Title: BPNT1 (3'(2'),5'-bisphosphate nucleotidase 1), Felis catus

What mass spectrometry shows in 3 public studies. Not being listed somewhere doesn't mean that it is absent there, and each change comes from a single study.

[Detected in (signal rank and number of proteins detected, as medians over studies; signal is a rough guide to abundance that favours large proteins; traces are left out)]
- brain: rank 390 of 1300 (1 study)
- renal cortex: rank 650 of 2600 (1 study)
- renal medulla: rank 690 of 2400 (1 study)
- oocytes: rank 1500 of 3200 (1 study)